**ethe1 – Ethylmalonic encephalopathy 1, Xenopus tropicalis [F6WYM3]**

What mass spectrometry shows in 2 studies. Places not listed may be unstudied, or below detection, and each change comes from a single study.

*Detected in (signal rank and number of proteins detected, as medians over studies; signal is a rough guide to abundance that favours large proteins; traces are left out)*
  toe tip: rank 540 of 2300 (1 study)
  back skin: rank 730 of 2100 (1 study)
  toe tip with claw: rank 840 of 2100 (1 study)

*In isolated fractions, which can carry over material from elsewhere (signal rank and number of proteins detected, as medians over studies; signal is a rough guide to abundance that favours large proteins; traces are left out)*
  skin, stratum corneum: rank 350 of 1200 (1 study)